== Schizosaccharomyces pombe cat1 (Cationic amino acid transporter 1) ==

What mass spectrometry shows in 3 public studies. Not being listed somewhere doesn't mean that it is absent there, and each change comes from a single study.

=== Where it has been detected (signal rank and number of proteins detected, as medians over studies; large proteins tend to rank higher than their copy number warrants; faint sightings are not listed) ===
  cultured cells	rank 1900 of 3600 (1 study)

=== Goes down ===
  phosphate-free medium for 4 h vs before starvation — Schizosaccharomyces pombe whole-cell lysates — 1.9×
  phosphate-free medium for 8 h vs before starvation — Schizosaccharomyces pombe whole-cell lysates — 5×
  phosphate-free medium for 12 h vs before starvation — Schizosaccharomyces pombe whole-cell lysates — 6.5×
  phosphate-free medium for 24 h vs before starvation — Schizosaccharomyces pombe whole-cell lysates — 7.9×
  phosphate starvation for 12 h vs phosphate-replete medium — culture medium of Schizosaccharomyces pombe cells grown in defined synthetic medium for 12 h — 2.1× (n=3)